**fkb-5, Peptidylprolyl isomerase in Caenorhabditis elegans**

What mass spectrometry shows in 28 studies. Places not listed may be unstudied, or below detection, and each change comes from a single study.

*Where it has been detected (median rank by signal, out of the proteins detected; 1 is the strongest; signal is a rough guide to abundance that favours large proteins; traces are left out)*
- young adult; #140 of 4900 (3 studies, 68 to 310)
- larva; #260 of 3300 (1 study)
- whole animal; #470 of 4300 (5 studies, 120 to 1000)
- whole body; #490 of 4700 (7 studies, 260 to 1100)
- L4 larva; #340 of 1700 (1 study)
- whole organism; #670 of 3800 (7 studies, 300 to 1600)
- dauer larva; #830 of 3100 (1 study)
- adult worm; #760 of 2100 (1 study)
- embryo; #860 of 1900 (1 study)

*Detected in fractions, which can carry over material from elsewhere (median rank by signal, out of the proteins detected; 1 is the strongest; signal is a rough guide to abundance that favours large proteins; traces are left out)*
- whole animal, polysomes; #520 of 2900 (1 study)
- whole-animal lysate, soluble fraction; #1000 of 4000 (1 study)
- whole animal, insoluble fraction; #1200 of 3900 (1 study)

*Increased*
- whole daf-2(e1370) mutant Caenorhabditis elegans larvae; L3 larvae (exiting dauer) vs dauer larvae: 6.7-fold (n=3)
- whole adult Caenorhabditis elegans worms fed E. coli HT115; ncl-1 RNAi vs control RNAi at adult day 6: 1.6-fold (n=5)
- whole adult Caenorhabditis elegans worms fed E. coli HT115; ncl-1 RNAi vs control RNAi at adult day 12: 1.6-fold (n=5)

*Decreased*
- single whole adult Caenorhabditis elegans worms; adult day 10 vs adult day 1: 5.2-fold (n=10)
- single whole adult Caenorhabditis elegans worms; adult day 5 vs adult day 1: 3.1-fold (n=11)
- single whole adult Caenorhabditis elegans worms; adult day 10 vs adult day 5: 1.7-fold (n=10)
- whole L1 larvae of Caenorhabditis elegans (wild type N2); UV-B (60 mJ/cm2, 6 h) vs mock treatment: 2.4-fold (n=5)
- whole L1 larvae of Caenorhabditis elegans lin-52(n771) mutants; UV-B (60 mJ/cm2, 6 h) vs mock treatment: 2.1-fold (n=5)
- insoluble protein aggregates from Caenorhabditis elegans; day 6 vs day 0, wild type: 2-fold (n=3)
- whole adult C. elegans worms; day 5 vs day 1 of adulthood, wild type: 1.5-fold (n=4)
- whole adult C. elegans worms; day 15 vs day 1 of adulthood, wild type: 2.8-fold (n=4)
- whole adult Caenorhabditis elegans worms fed E. coli HT115; adult day 12 vs adult day 2, both control RNAi: 2.3-fold (n=5)
- 1-day-old adult Caenorhabditis elegans wild-type worms; cisplatin (300 ug/ml, 6 h) vs untreated: 1.6-fold (n=4)
- 1-day-old adult Caenorhabditis elegans sek-1 mutant worms; cisplatin (300 ug/ml, 6 h) vs untreated, in sek-1 mutants: 1.8-fold (n=4)